**Putative sensory transducer protein YfmS (yfmS) in Bacillus subtilis [O06477]**

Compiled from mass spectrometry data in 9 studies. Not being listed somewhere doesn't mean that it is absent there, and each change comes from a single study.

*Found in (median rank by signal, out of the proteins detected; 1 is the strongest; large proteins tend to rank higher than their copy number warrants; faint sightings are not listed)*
  pellicle biofilm [#320 of 2500 (1 study)]
  cultured cells [#500 of 1700 (6 studies, 190 to 830)]

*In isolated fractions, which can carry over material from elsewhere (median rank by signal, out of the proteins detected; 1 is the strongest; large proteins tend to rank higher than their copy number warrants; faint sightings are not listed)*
  cultured cells, cytosol [#230 of 930 (2 studies, 190 to 270)]
  cultured cells, soluble fraction [#310 of 1700 (1 study)]

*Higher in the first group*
  Bacillus subtilis 168 cells grown in LB; transition phase vs late exponential phase, wild type: 2.5-fold (n=4)

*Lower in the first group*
  Bacillus subtilis cultures grown in LB medium at 37 °C; 60 min at 54 °C vs before heat shock, ymcA deletion: 2.5-fold (n=3)
  Bacillus subtilis cultures grown in LB medium at 37 °C; ymcA deletion vs wild type, before heat shock: 6.2-fold (n=3)
  Bacillus subtilis cultures grown in LB medium at 37 °C; ymcA deletion vs wild type, 60 min after shift to 54 °C: 8.3-fold (n=3)
  pellicle biofilm of Bacillus subtilis NCIB 3610; 20 h vs 8 h of biofilm growth: 2.9-fold (n=3)
  pellicle biofilm of Bacillus subtilis NCIB 3610; 32 h vs 8 h of biofilm growth: 4.7-fold (n=3)